== Gallus gallus 4-trimethylaminobutyraldehyde dehydrogenase (ALDH9A1) ==

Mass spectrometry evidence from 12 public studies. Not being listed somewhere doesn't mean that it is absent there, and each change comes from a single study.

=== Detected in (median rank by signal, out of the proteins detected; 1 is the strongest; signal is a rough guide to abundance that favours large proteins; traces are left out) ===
* liver [#56 of 3300 (2 studies, 28 to 84)]
* bursa of Fabricius (Gallus gallus with Reticuloendotheliosis virus) [#260 of 5600 (1 study)]
* skeletal muscle [#130 of 1000 (1 study)]
* brain [#590 of 6300 (1 study)]
* chondrogenic micromass culture [#600 of 5900 (1 study)]
* midbrain [#680 of 5800 (1 study)]
* breast muscle [#420 of 1300 (1 study)]
* blood plasma [#350 of 660 (1 study)]
* embryonic fibroblasts [#690 of 2300 (1 study)]
* DT40 cells [#1700 of 5100 (2 studies)]

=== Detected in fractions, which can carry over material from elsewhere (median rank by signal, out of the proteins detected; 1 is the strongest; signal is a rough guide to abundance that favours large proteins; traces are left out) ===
* pectoralis major muscle, sarcoplasmic reticulum [#430 of 1700 (1 study)]

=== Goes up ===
* day 6 vs day 1 of chondrogenic culture, in chondrogenic micromass cultures from chicken embryonic limb bud chondroprogenitor cells: 2x (n=3)

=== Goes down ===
* resilient vs susceptible birds, 48 h after H7N1 HPAIV infection, in blood plasma of Ross 308 broiler chickens: quantified only in susceptible 48 h (n=2)